## Rmet_5558 Histone-like DNA-binding protein in Cupriavidus metallidurans

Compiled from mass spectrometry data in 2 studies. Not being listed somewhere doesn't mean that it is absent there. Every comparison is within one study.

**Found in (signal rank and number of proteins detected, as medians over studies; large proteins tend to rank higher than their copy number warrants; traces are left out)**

• cultured cells | rank 560 of 1900 (2 studies, 510 to 600)

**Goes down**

• copper ions (3 days) vs untreated, in Cupriavidus metallidurans CH34 cells in mineral water: 2× (n=3)
• copper ions (4 days) vs untreated, in Cupriavidus metallidurans CH34 cells in mineral water: 2.1× (n=3)